Nol4 Nucleolar protein 4 in Mus musculus [P60954]

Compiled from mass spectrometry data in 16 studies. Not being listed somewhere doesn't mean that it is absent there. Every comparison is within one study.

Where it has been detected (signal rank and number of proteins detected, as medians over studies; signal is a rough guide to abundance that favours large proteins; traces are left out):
• inhibitory forebrain neurons | #1600 of 3800 (1 study)
• forebrain excitatory neurons | #2100 of 4700 (1 study)
• MIN6 cells | #3100 of 8300 (1 study)
• cortical neurons | #3200 of 7000 (2 studies, 2400 to 3900)
• dentate gyrus granule cell layer | #2400 of 3700 (1 study)
• neocortex | #2800 of 5100 (1 study)
• primary neurons | #4500 of 9200 (1 study)
• striatum | #3600 of 5100 (1 study)
• cerebral cortex | #4000 of 6300 (1 study)
• microglia | #4400 of 6300 (1 study)
• retina | #5400 of 7700 (1 study)
• pancreatic islets | #5700 of 8400 (3 studies, 3800 to 5800)

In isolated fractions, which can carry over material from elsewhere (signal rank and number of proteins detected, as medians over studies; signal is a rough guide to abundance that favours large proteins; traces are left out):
• brain, pericentric heterochromatin | #600 of 2800 (1 study)

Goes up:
• neocortex lysate of CD-1 mice; E15.5 vs E14: 2.5-fold (n=3)

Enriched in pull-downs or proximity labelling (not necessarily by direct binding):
• BioID streptavidin pull-downs from cultured mouse cortical neurons; MECP2 BioID pull-down vs luciferase BioID control: 17-fold (n=3)